== Kmo (Kynurenine 3-monooxygenase) in Rattus norvegicus [O88867] ==

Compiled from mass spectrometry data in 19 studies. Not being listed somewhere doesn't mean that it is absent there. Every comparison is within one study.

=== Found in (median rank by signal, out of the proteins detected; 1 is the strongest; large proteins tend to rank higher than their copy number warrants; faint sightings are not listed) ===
kidney tubules; rank 680 of 5900 (1 study)
liver; rank 630 of 3300 (13 studies, middle half 520 to 740)
kidney; rank 780 of 4000 (6 studies, 600 to 880)
glomerulus; rank 1000 of 6200 (1 study)
primary hepatocytes; rank 680 of 2200 (1 study)

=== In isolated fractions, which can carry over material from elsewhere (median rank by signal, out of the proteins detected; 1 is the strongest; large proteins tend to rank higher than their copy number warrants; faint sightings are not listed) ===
kidney, mitochondria; rank 220 of 810 (1 study)
liver, microsomes; rank 930 of 5400 (1 study)

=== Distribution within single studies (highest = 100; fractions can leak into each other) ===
liver 100, kidney 78
kidney 100

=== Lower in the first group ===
pregnancy (day 18 of gestation) vs non-pregnant [liver of adult female Wistar rats]: 1.8× (n=7)
ZSF1 obese HFpEF vs WKY control [liver of rats]: 1.8× (n=5)

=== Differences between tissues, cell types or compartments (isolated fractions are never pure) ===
brain vs liver [Rattus norvegicus]: quantified only in liver (n=3)
kidney vs lung [Rattus norvegicus]: 9.6× higher (n=8, technical repeats)
tubules vs glomeruli, after ex vivo perifusion [Rattus norvegicus]: 2.3× higher (n=3)
liver vs brain [Rattus norvegicus]: quantified only in liver (n=8, technical repeats)
lung vs kidney [Rattus norvegicus]: quantified only in kidney (n=4)
testis vs liver, both fresh frozen [Rattus norvegicus]: quantified only in liver frozen (n=4)
testis vs kidney [Rattus norvegicus]: quantified only in kidney (n=4)
testis vs liver [Rattus norvegicus]: quantified only in liver (n=3)